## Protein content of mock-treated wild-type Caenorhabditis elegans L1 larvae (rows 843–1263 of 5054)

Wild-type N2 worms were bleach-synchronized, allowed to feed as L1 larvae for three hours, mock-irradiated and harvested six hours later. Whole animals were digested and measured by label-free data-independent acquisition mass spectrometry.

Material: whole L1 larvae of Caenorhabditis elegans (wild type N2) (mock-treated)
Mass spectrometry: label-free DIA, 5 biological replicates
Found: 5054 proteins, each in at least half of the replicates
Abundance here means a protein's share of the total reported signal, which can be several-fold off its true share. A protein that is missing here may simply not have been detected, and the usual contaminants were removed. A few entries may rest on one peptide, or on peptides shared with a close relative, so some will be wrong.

gene,description,share (%)
unc-73,Guanine nucleotide exchange factor UNC-73A,0.018
npp-16,Nuclear pore complex protein npp-16,0.018
lin-24,CABIT domain-containing protein,0.018
CELE_R07E3.1,Pept_C1 domain-containing protein,0.018
CELE_F39H2.3,Aminomethyltransferase folate-binding domain-containing protein,0.018
CELE_Y95D11A.1,Large ribosomal subunit protein mL52,0.018
C41G7.9,TspO/MBR family protein,0.018
CELE_Y111B2A.12,WD_REPEATS_REGION domain-containing protein,0.018
hmg-12,High mobility group protein hmg-12,0.018
cas-1,Adenylyl cyclase-associated protein,0.018
spr-2,Suppressor of presenilin-2,0.018
acl-14,ACyLtransferase-like,0.018
gcsh-1,Glycine cleavage system H protein,0.018
ncam-1,Immunoglobulin domain-containing protein F02G3.1,0.018
mrpl-54,"Mitochondrial Ribosomal Protein, Large",0.017
CELE_Y7A5A.1,Delta(24)-sterol reductase,0.017
sfxn-1.5,Sideroflexin,0.017
jmjd-1.2,Lysine-specific demethylase 7 homolog,0.017
CELE_Y10G11A.1,5'-nucleotidase,0.017
CELE_F08F8.7,Ribulose-phosphate 3-epimerase,0.017
CELE_F21D5.1,Phosphoacetylglucosamine mutase,0.017
cysl-4,Cysteine synthase,0.017
marb-1,Mitochondrial Associated RiBonuclease homolog,0.017
aipl-1,AIP1 (Actin Interacting Protein 1) Like,0.017
nlp-26,Neuropeptide-Like Protein,0.017
CELE_F53B3.6,RNA-binding protein 6,0.017
ttr-45,TransThyretin-Related family domain,0.017
ifo-1,Intermediate Filament Organize,0.017
CELE_F20D1.9,SLC (SoLute Carrier) homolog,0.017
CELE_R05A10.1,Abnormal cell migration protein 18-like fibronectin type I domain-containing protein,0.017
ent-1,Equilibrative Nucleoside Transporter,0.017
ddx-15,Pre-mRNA-splicing factor ATP-dependent RNA helicase ddx-15,0.017
zig-11,2 (Zwei) IG domain protein,0.017
npp-7,Nuclear Pore complex Protein,0.017
stl-1,Stomatin-like protein stl-1,0.017
vps-4,Related to yeast Vacuolar Protein Sorting factor,0.017
CELE_Y92H12BR.2,Chromatin target of PRMT1 protein C-terminal domain-containing protein,0.017
mrps-35,"Mitochondrial Ribosomal Protein, Small",0.017
tag-147,BTB domain-containing protein,0.017
ngp-1,Nucleolar GTP-binding protein 2,0.017
npp-1,Nuclear Pore complex Protein,0.017
ugt-23,UDP-glucuronosyltransferase,0.017
tufm-2,Mitochondrial elongation factor Tu homologue,0.017
hum-4,"Heavy chain, Unconventional Myosin",0.017
ubc-20,UBiquitin Conjugating enzyme,0.017
epn-1,EPsiN (Endocytic protein) homolog,0.017
CELE_W04G3.5,Ribose-phosphate pyrophosphokinase N-terminal domain-containing protein,0.017
rpn-9,"Proteasome Regulatory Particle, Non-ATPase-like",0.017
prp-21,Pre-RNA processing 21,0.017
itsn-1,ITSN (Intersectin) family,0.017
C35A5.8,Exportin-7,0.017
tatn-1,Tyrosine aminotransferase,0.017
F42H10.3,LIM and SH3 domain protein F42H10.3,0.017
dhs-25,"DeHydrogenases, Short chain",0.017
glrx-22,Glutaredoxin domain-containing protein,0.017
gst-39,Glutathione S-Transferase,0.017
lys-8,LYSozyme,0.017
pes-7,Patterned Expression Site,0.017
C46C2.2,Major facilitator superfamily (MFS) profile domain-containing protein,0.017
CELE_Y75B8A.7,U3 small nucleolar ribonucleoprotein protein MPP10,0.017
CELE_F48E8.3,fumarate reductase (NADH),0.017
CELE_T23B3.2,Plasma membrane proteolipid 3,0.017
hrpf-2,HnRNP F homolog,0.017
CELE_F56B3.11,Mitochondrial import inner membrane translocase subunit Tim21,0.017
pcyt-1,Putative choline-phosphate cytidylyltransferase,0.017
pcp-3,Prolyl Carboxy Peptidase like,0.017
lntl-1,LIN-24 (Twenty-four) Like,0.017
nspc-17,"Nematode Specific Peptide family, group C",0.016
CELE_T19B10.2,DUF19 domain-containing protein,0.016
CELE_Y94H6A.10,"Ulp1 protease family, C-terminal catalytic domain containing protein",0.016
cdr-2,CaDmium Responsive,0.016
CELE_ZC416.6,Peptidase M1 leukotriene A4 hydrolase/aminopeptidase C-terminal domain-containing protein,0.016
snt-1,Synaptotagmin-1,0.016
CELE_W05B5.1,Uncharacterized protein,0.016
CELE_Y55F3AM.3,RRM domain-containing protein,0.016
CELE_T10B5.3,Small-subunit processome Utp12 domain-containing protein,0.016
CELE_F44E7.9,Rab5-interacting protein,0.016
CELE_K09H11.1,Acyl-CoA dehydrogenase family member 11,0.016
inx-15,Innexin,0.016
CELE_K04C2.2,DNA polymerase V,0.016
marg-1,Pharyngeal MARGginal cell marker,0.016
dyci-1,"DYnein Chain, light Intermediate",0.016
mrps-22,"Mitochondrial Ribosomal Protein, Small",0.016
prp-6,Yeast PRP (Splicing factor) related,0.016
CELE_F25H2.4,MPN domain-containing protein,0.016
unc-45,UNC-45,0.016
itx-1,InTestinal NeureXin-like,0.016
argk-1,ARGinine Kinase,0.016
CELE_Y69A2AR.3,"NADH dehydrogenase [ubiquinone] flavoprotein 3, mitochondrial",0.016
CELE_Y54E10A.6,B3/B4 tRNA-binding domain-containing protein,0.016
CELE_ZK1058.9,Uncharacterized protein,0.016
rpc-2,DNA-directed RNA polymerase subunit beta,0.016
prp-17,Yeast PRP (Splicing factor) related,0.016
C11H1.9,CRAL-TRIO domain-containing protein,0.016
ddx-27,DEAD boX helicase homolog,0.016
CELE_H04M03.3,"DeHydrogenases, Short chain",0.016
CELE_K02F2.5,Conserved secreted protein,0.016
mlp-1,MLP/CRP family (Muscle LIM Protein/Cysteine-rich Protein),0.016
lam-3,Laminin subunit alpha lam-3,0.016
dgn-1,DystroGlycaN,0.016
CELE_Y54F10AR.1,Phosphatidylinositol transfer protein N-terminal domain-containing protein,0.016
Y43F8C.13,Nucleoside hydrolase,0.016
vps-32.1,Related to yeast Vacuolar Protein Sorting factor,0.016
C24B9.3,VWFA domain-containing protein,0.016
C48B6.10,Small integral membrane protein 15,0.016
wdr-46,WD repeat-containing protein 46,0.016
rpa-2,Replication Protein A homolog,0.016
rbd-1,RBD (RNA binding domain) protein,0.016
ile-2,Intracellular LEctin,0.016
arrd-14,ARRestin Domain protein,0.016
cfim-1,Cleavage Factor IM (CFIm) homolog,0.016
CELE_T22B11.4,Protein kinase domain-containing protein,0.016
acp-6,ACid Phosphatase family,0.016
CELE_D1022.4,Dienelactone hydrolase domain-containing protein,0.016
CELE_ZK6.11,CUB_2 domain-containing protein,0.016
puf-9,PUF (Pumilio/FBF) domain-containing,0.016
tax-6,Serine/threonine-protein phosphatase 2B catalytic subunit,0.016
nxf-1,Nuclear RNA export factor 1,0.016
zbp-1,Zipcode Binding Protein homolog,0.015
zig-9,2 (Zwei) IG domain protein,0.015
eif-2bdelta,Eukaryotic Initiation Factor,0.015
CELE_T08G11.1,Vacuolar protein sorting-associated protein 13,0.015
mlck-1,Myosin Light Chain Kinase related,0.015
xpo-1,EXPOrtin (Nuclear export receptor),0.015
C44C10.9,CX domain-containing protein,0.015
swsn-4,SWI/SNF chromatin remodeling complex core catalytic subunit swsn-4,0.015
scpl-4,Mitochondrial import inner membrane translocase subunit TIM50,0.015
C30F12.5,AbLIM_anchor domain-containing protein,0.015
D2023.4,Thialysine N-epsilon-acetyltransferase,0.015
rpb-7,RNA Polymerase II (B) subunit,0.015
CD4.3,Small ribosomal subunit protein uS10 domain-containing protein,0.015
kcc-1,K+/Cl-Cotransporter,0.015
CELE_ZK1320.13,Purkinje cell protein 4-like protein 1,0.015
CELE_F39H12.3,RIIa domain-containing protein,0.015
yop-1,Receptor expression-enhancing protein,0.015
cav-1,Caveolin-1,0.015
snx-1,Sorting NeXin,0.015
pmp-5,Peroxisomal Membrane Protein related,0.015
C53H9.2,Large subunit GTPase 1 homolog,0.015
CELE_ZC412.3,Abnormal cell migration protein 18-like fibronectin type I domain-containing protein,0.015
CELE_K02B12.7,ADP-ribosylation factor GTPase-activating protein 1,0.015
F40F8.1,UMP-CMP kinase 2,0.015
CELE_Y23H5B.6,RNA helicase,0.015
C06E4.3,"DeHydrogenases, Short chain",0.015
fdps-1,Farnesyl DiPhosphate Synthetase,0.015
swsn-3,SWI/SNF nucleosome remodeling complex component,0.015
glrx-5,Glutaredoxin,0.015
lgc-34,Ligand-Gated ion Channel,0.015
nmy-2,Non-muscle MYosin,0.015
CELE_F17A9.4,NADH:flavin oxidoreductase/NADH oxidase N-terminal domain-containing protein,0.015
mrps-18b,"Mitochondrial Ribosomal Protein, Small",0.015
CELE_Y82E9BR.14,Glycolipid transfer protein domain-containing protein,0.015
ccdc-47,CCDC (Human Coiled Coil Domain Containing) homolog,0.015
C14C10.5,Proteasome activator complex subunit 4,0.015
ttr-47,TransThyretin-Related family domain,0.015
CELE_T14B4.2,"28S ribosomal protein S18c, mitochondrial",0.015
immp-2,Inner Mitochondrial Membrane Protease,0.015
CELE_Y53C12B.1,U3 small nucleolar RNA-associated protein 13 C-terminal domain-containing protein,0.015
mrpl-47,"Mitochondrial Ribosomal Protein, Large",0.015
sftb-2,Splicing Factor ThreeB (3b) Subunit homolog,0.015
acs-17,Fatty Acid CoA Synthetase family,0.015
ykt-6,YKT6 (Yeast v-SNARE) homolog,0.015
msra-1,Methionine Sulfoxide Reductase A,0.015
ilys-5,Invertebrate LYSozyme,0.015
CELE_K11G9.2,Carboxylic ester hydrolase,0.015
C16A3.4,C2H2-type domain-containing protein,0.015
CELE_T23G11.7,Vacuolar protein sorting-associated protein VTA1 homolog,0.015
cah-4,Carbonic AnHydrase,0.015
dpy-1,DumPY: shorter than wild-type,0.015
dpm-1,Dolichol Phosphate Mannosyltransferase,0.015
CELE_F18A11.5,BTB domain-containing protein,0.015
CELE_Y116A8C.27,ATP synthase mitochondrial F1 complex assembly factor 2,0.015
pld-1,PhosphoLipase D,0.015
CELE_T09A12.5,Stress-associated endoplasmic reticulum protein,0.015
elo-2,Long chain fatty acid elongase 2,0.015
sna-2,Small Nuclear RNA (snRNA) Associated protein,0.015
CELE_Y54H5A.1,Glutamate-rich WD repeat-containing protein 1,0.015
ncx-3,Na/Ca eXchangers,0.015
C15H9.4,Transmembrane and coiled-coil domains protein 2,0.014
CELE_T03G6.3,Ectonucleotide pyrophosphatase/phosphodiesterase family member 6,0.014
C26B9.5,Serine protease K12H4.7,0.014
C18C4.5,GRIP domain-containing protein,0.014
B0035.1,BED-type domain-containing protein,0.014
istr-1,Increased Sodium Tolerance Related,0.014
mrps-6,"Mitochondrial Ribosomal Protein, Small",0.014
CELE_R13H4.2,Uncharacterized protein,0.014
CELE_K11B4.1,Ig-like domain-containing protein,0.014
C09G9.1,GtrA-like protein domain-containing protein,0.014
C26C6.9,GOLD domain-containing protein,0.014
CELE_Y73E7A.1,Coiled-coil domain-containing protein,0.014
acox-3,Acyl-coenzyme A oxidase acox-3,0.014
cnb-1,CalciNeurin B,0.014
cpf-2,Cleavage and Polyadenylation Factor,0.014
rsu-1,Ras SUppressor homolog,0.014
dlat-2,DihydroLipoyllysine-residue AcetylTransferase,0.014
CELE_Y69A2AR.16,Exportin-4,0.014
CELE_Y56A3A.7,Homeobox protein cut-like,0.014
ucr-2.3,Ubiquinol-Cytochrome c oxidoReductase complex,0.014
CELE_T13C2.3,Clip domain-containing protein,0.014
CELE_K10D6.2,Clc-like protein,0.014
eat-3,"Dynamin-like GTPase OPA1, mitochondrial",0.014
cpt-1,Carnitine Palmitoyl Transferase,0.014
CELE_Y55F3AR.2,Thioredoxin domain-containing protein,0.014
dhs-19,"DeHydrogenases, Short chain",0.014
pinn-4,Peptidyl-prolyl cis-trans isomerase,0.014
prmt-9,PRotein arginine MethylTransferase,0.014
CELE_Y59A8B.8,Gamma-soluble NSF attachment protein,0.014
mrpl-46,"Mitochondrial Ribosomal Protein, Large",0.014
CELE_F52B5.2,Protein kinase domain-containing protein,0.014
CELE_F07C3.2,UPF0506 domain-containing protein,0.014
CELE_T20G5.9,Partner of Y14 and mago,0.014
CELE_W08F4.3,Sigma non-opioid intracellular receptor 1,0.014
sut-2,Zinc finger CCCH domain-containing protein 14,0.014
CELE_W02G9.3,THUMP domain-containing protein,0.014
cec-5,C.Elegans Chromodomain protein,0.014
C49G7.3,ShKT domain-containing protein,0.014
CELE_H34I24.2,CUB domain-containing protein,0.014
emc-1,EMC Endoplasmic Membrane protein Complex (Yeast EMC) homolog,0.014
mcm-3,DNA helicase,0.014
asd-2,RNA-binding protein asd-2,0.014
plrg-1,PLeiotropic ReGulator (Vertebrate) homolog,0.014
pdxk-1,Putative pyridoxal kinase,0.014
apa-2,"AdaPtin, Alpha chain (Clathrin associated complex)",0.014
emc-2,EMC Endoplasmic Membrane protein Complex (Yeast EMC) homolog,0.014
hum-9,"Heavy chain, Unconventional Myosin",0.014
ppk-2,PIP Kinase,0.014
ain-2,ALG-1 INteracting protein,0.014
CELE_ZK550.3,Peptidase M3A/M3B catalytic domain-containing protein,0.014
suox-1,SUlfite OXidase,0.014
CELE_T10G3.3,Abnormal cell migration protein 18-like fibronectin type I domain-containing protein,0.014
moc-2,MOlybdenum Cofactor biosynthesis,0.014
cfim-2,Cleavage Factor IM (CFIm) homolog,0.014
dnj-16,DNaJ domain (Prokaryotic heat shock protein),0.014
mcm-7,DNA helicase,0.014
dnc-1,DyNactin Complex component,0.014
dap-3,Mammalian cell Death Associated Protein related,0.014
CELE_Y25C1A.13,"Delta(3,5)-Delta(2,4)-dienoyl-CoA isomerase, mitochondrial",0.014
mrpl-39,"Mitochondrial Ribosomal Protein, Large",0.014
mrck-1,Serine/threonine-protein kinase mrck-1,0.014
CELE_Y38F2AR.12,5-oxoprolinase,0.014
skr-3,Skp1-related protein,0.014
bas-1,Biogenic Amine Synthesis related,0.014
alg-2,Protein argonaute,0.014
CELE_T26A5.6,UDENN domain-containing protein,0.014
rbm-28,RNA Binding Motif protein homolog,0.014
CELE_F13G3.10,Nascent polypeptide-associated complex subunit alpha-like UBA domain-containing protein,0.013
CELE_ZK1055.7,Protein F37C4.5,0.013
unc-116,Kinesin heavy chain,0.013
ech-7,Enoyl-CoA Hydratase,0.013
par-1,Serine/threonine-protein kinase par-1,0.013
cuc-1,CU (Copper) Chaperonin,0.013
cdr-6,CaDmium Responsive,0.013
hxk-2,Phosphotransferase,0.013
fard-1,Fatty acyl-CoA reductase,0.013
CELE_T26E3.4,RWD domain-containing protein,0.013
pqbp-1.1,PQBP1 (Polyglutamine tract-binding neurodegeneration protein) homolog,0.013
nsy-4,Neuronal SYmmetry,0.013
mrpl-55,"Mitochondrial Ribosomal Protein, Large",0.013
let-526,ARID domain-containing protein,0.013
C17G10.2,Cns1/TTC4 wheel domain-containing protein,0.013
apm-3,"AdaPtin, Mu/medium chain (Clathrin associated complex)",0.013
tiar-2,TIA-1/TIAL RNA binding protein homolog,0.013
CELE_Y71G12B.10,hydroxymethylglutaryl-CoA lyase,0.013
CELE_K07C5.2,NADP-dependent oxidoreductase domain-containing protein,0.013
acs-22,Fatty Acid CoA Synthetase family,0.013
pkc-1,Protein kinase C-like 1B,0.013
CELE_F38A1.8,SRP54-type proteins GTP-binding domain-containing protein,0.013
ogdh-2,Probable 2-oxoadipate dehydrogenase complex component E1 homolog,0.013
CELE_R186.8,"39S ribosomal protein L33, mitochondrial",0.013
fmo-2,Flavin-containing monooxygenase,0.013
gsp-2/gsp-1,Serine/threonine-protein phosphatase PP1-beta,0.013
agl-1,"AGL (Amylo-1,6-GLucosidase, 4-alpha-glucanotransferase) glycogen debranching enzyme",0.013
pbo-1,EF-hand domain-containing protein,0.013
acs-1,Fatty Acid CoA Synthetase family,0.013
CELE_Y46E12BL.2,Ribosomal RNA-processing protein 12-like conserved domain-containing protein,0.013
cyn-15,CYclophyliN,0.013
unc-96,CRE-UNC-96 protein,0.013
CELE_Y44E3A.6,FHA domain-containing protein,0.013
cpn-1,CPN-1,0.013
CELE_Y39G8B.9,ShKT domain-containing protein,0.013
vps-29,Vacuolar protein sorting-associated protein 29,0.013
CELE_F43C9.2,EF-hand domain-containing protein,0.013
CELE_F17C8.9,Aspartate dehydrogenase domain-containing protein,0.013
did-2,"Doa4-Independent Degradation, homologous to yeast Did2",0.013
mca-1,Plasma membrane calcium-transporting ATPase mca-1,0.013
CELE_H05C05.1,RRM domain-containing protein,0.013
ric-8,Chaperone ric-8,0.013
pph-5,Serine/threonine-protein phosphatase 5,0.013
eak-7,Enhancer of AKt-1 null,0.013
hecd-1,HECtD1 ubiquitin ligase homolog,0.013
pqn-24,Prion-like-(Q/N-rich)-domain-bearing protein,0.013
spp-13,SaPosin-like Protein family,0.013
C32H11.4,CUB-like domain-containing protein,0.013
C34E10.10,rRNA-processing protein UTP23 homolog,0.013
npp-13,Nuclear pore protein,0.013
hum-5,"Heavy chain, Unconventional Myosin",0.013
rpoa-2,DNA-directed RNA polymerase I subunit RPA2 homolog,0.013
igcm-3,ImmunoGlobulin-like Cell adhesion Molecule family,0.013
unc-40,Netrin receptor unc-40,0.013
CELE_Y82E9BR.18,Nuclear export mediator factor NEMF,0.013
C55A6.4,"DeHydrogenases, Short chain",0.013
rap-2,RAP homolog (Vertebrate Rap GTPase family),0.013
CELE_F40F8.11,NADAR domain-containing protein,0.013
zoo-1,ZO-1 (Zonula Occludens tight junctional protein) Ortholog,0.013
fat-2,Delta(12) fatty acid desaturase fat-2,0.013
CELE_T09B4.5,Uncharacterized protein,0.013
ehs-1,Eps15 (Endocytosis protein) Homologous Sequence,0.013
exos-9,EXOSome (Multiexonuclease complex) component,0.013
fbxa-64,F-box A protein,0.013
mlst-8,"Mtor (MTOR) associated protein, LST8 homolog",0.013
cdr-1,CaDmium Responsive,0.013
aly-2,Ref/ALY RNA export adaptor family,0.013
ddx-19,DEAD boX helicase homolog,0.013
CELE_F56D5.3,NADH:flavin oxidoreductase/NADH oxidase N-terminal domain-containing protein,0.013
C33F10.14,Protein HTATIP2,0.013
CELE_F53F1.3,NADP-dependent oxidoreductase domain-containing protein,0.013
swsn-7,SWI/SNF chromatin remodeling complex subunit swsn-7,0.013
fecl-1,FErroChelatase-Like,0.013
CELE_F23B12.4,ShKT domain-containing protein,0.013
CELE_T10F2.5,Trafficking protein particle complex subunit 2-like protein,0.013
CELE_T22C1.6,Transport and Golgi organization protein 1 homolog,0.013
dnj-19,DNaJ domain (Prokaryotic heat shock protein),0.013
vps-35,Vacuolar protein sorting-associated protein 35,0.013
C31H5.6,BAAT/acyl-CoA thioester hydrolase protein,0.013
aman-1,Alpha-mannosidase,0.013
noah-2,NOmpA Homolog (Drosophila nompA: no mechanoreceptor potential A),0.013
dpf-3,Dipeptidyl Peptidase Four (IV) family,0.013
pabp-2,PolyA Binding Protein (Nuclear),0.013
dao-3,Dauer or Aging adult Overexpression,0.013
pcp-4,Prolyl Carboxy Peptidase like,0.012
jmjd-5,JuMonJi (Transcription factor) Domain protein,0.012
tnt-3,TropoNin T,0.012
CELE_F10C1.9,Lamin,0.012
CELE_F14D2.11,Ubiquitin-like domain-containing protein,0.012
Y45G12B.3,"L-2-hydroxyglutarate dehydrogenase, mitochondrial",0.012
CELE_F13H8.2,Small-subunit processome Utp12 domain-containing protein,0.012
gyg-2,GlYcoGenin like,0.012
asns-2,Asparagine synthetase,0.012
swan-1,"Seven WD repeats, AN11 family",0.012
CELE_K06A9.1,VWFA domain-containing protein,0.012
comt-3,Catechol-O-MethylTransferase family,0.012
CELE_ZK742.4,NADH:flavin oxidoreductase/NADH oxidase N-terminal domain-containing protein,0.012
gldi-11,SURF6 homolog gldi-11,0.012
cdc-5l,Cell Division Cycle related,0.012
pdcd-2,PDCD (Mammalian ProgrammeD Cell Death protein) homolog,0.012
C18B2.4,GRAM domain-containing protein,0.012
CELE_F27C1.6,Small-subunit processome,0.012
CELE_F46C5.9,WD_REPEATS_REGION domain-containing protein,0.012
CELE_T01D1.3,BPTI/Kunitz inhibitor domain-containing protein,0.012
ttr-51,TransThyretin-Related family domain,0.012
B0334.5,Phytoene synthase,0.012
CELE_K02F3.9,DUF148 domain-containing protein,0.012
CELE_Y53G8B.1,maleylacetoacetate isomerase,0.012
CELE_Y37E11B.5,tRNA-dihydrouridine(47) synthase,0.012
CELE_T20B5.2,Uncharacterized protein,0.012
CELE_ZK1128.7,SHSP domain-containing protein,0.012
pbrm-1,PolyBRoMo domain containing,0.012
rpb-9,DNA-directed RNA polymerase II subunit rpb-9,0.012
sma-1,Spectrin beta chain,0.012
hda-3,Histone deacetylase,0.012
mrps-34,"Mitochondrial Ribosomal Protein, Small",0.012
asp-13,ASpartyl Protease,0.012
CELE_F20D12.2,PCI domain-containing protein,0.012
repo-1,REversed POlarity in early embryos,0.012
CELE_F07A11.5,Ribokinase,0.012
fnta-1,"FarNesylTransferase, Alpha subunit",0.012
nrd-1,NRD (Yeast Nuclear pre-mRNA Down-regulation) homolog,0.012
CELE_F30F8.9,Letm1 RBD domain-containing protein,0.012
CELE_F35G12.12,26S proteasome non-ATPase regulatory subunit 5,0.012
CELE_F25D1.5,"DeHydrogenases, Short chain",0.012
CELE_Y48E1C.2,carnosine N-methyltransferase,0.012
arx-7,Actin-related protein 2/3 complex subunit 5,0.012
acin-1,ACINus (Mammalian Apoptotic Chromatin condensation Inducer in the Nucleus) homolog,0.012
tag-267,Major sperm protein,0.012
mrpl-17,"Mitochondrial Ribosomal Protein, Large",0.012
C29F7.2,CHK kinase-like domain-containing protein,0.012
snf-11,Transporter,0.012
vps-36,Related to yeast Vacuolar Protein Sorting factor,0.012
pptr-2,Protein Phosphatase 2A (Two A) Regulatory subunit,0.012
CELE_Y71H2AM.13,Carboxylesterase type B domain-containing protein,0.012
ubxn-2,UBX domain-containing protein 2,0.012
CELE_F19B6.1,Uridine kinase,0.012
CELE_F17C11.2,Neuronal small secreted protein,0.012
pmp-1,Peroxisomal Membrane Protein related,0.012
CELE_H06I04.6,CX domain-containing protein,0.012
sdz-8,SKN-1 Dependent Zygotic transcript,0.012
CELE_R148.5,PID domain-containing protein,0.012
xpo-2,EXPOrtin (Nuclear export receptor),0.012
szy-2,Suppressor of ZYg-1,0.012
atx-2,Ataxin-2 homolog,0.012
fkb-3,Peptidylprolyl isomerase,0.012
nex-3,Annexin,0.012
ran-5,Associated with RAN (Nuclear import/export) function,0.012
cyn-13,Peptidyl-prolyl cis-trans isomerase E,0.012
C56A3.5,Leucine-rich repeat-containing protein,0.012
pges-2,ProstaGlandin E Synthase homolog,0.012
dpf-5,Dipeptidyl Peptidase Four (IV) family,0.012
sfa-1,SF1 protein,0.012
lpl-1,LiPoate Ligase,0.012
C08E8.4,NADAR domain-containing protein,0.012
CELE_Y76B12C.6,TPR_REGION domain-containing protein,0.012
mrpl-50,"Mitochondrial Ribosomal Protein, Large",0.012
eel-1,Enhancer of EfL-1 mutant phenotype,0.012
CELE_Y48C3A.3,Failed axon connections homolog,0.011
npp-23,Nuclear Pore complex Protein,0.011
CELE_F21C10.7,Ig-like domain-containing protein,0.011
C05C8.7,mannose-6-phosphate isomerase,0.011
gut-2,U6 snRNA-associated Sm-like protein LSm2,0.011
CELE_M04F3.4,EF-hand domain-containing protein,0.011
CELE_W04D2.6,RRM domain-containing protein,0.011
acox-1.1,Acyl-coenzyme A oxidase acox-1.1,0.011
CELE_F39B2.3,15-oxoprostaglandin 13-reductase,0.011
cls-2,CLASP family of microtubule-binding proteins,0.011
C53H9.3,30S ribosomal protein S18,0.011
grd-13,GRounDhog (Hedgehog-like family),0.011
C01B10.10,Carboxylesterase type B domain-containing protein,0.011
mrps-30,"Mitochondrial Ribosomal Protein, Small",0.011
gmpr-1,GMP reductase,0.011
ogt-1,UDP-N-acetylglucosamine--peptide N-acetylglucosaminyltransferase,0.011
hgrs-1,Hepatocyte Growth factor-Regulated TK Substrate (HRS) family,0.011
CELE_F10A3.17,DUF38 domain-containing protein,0.011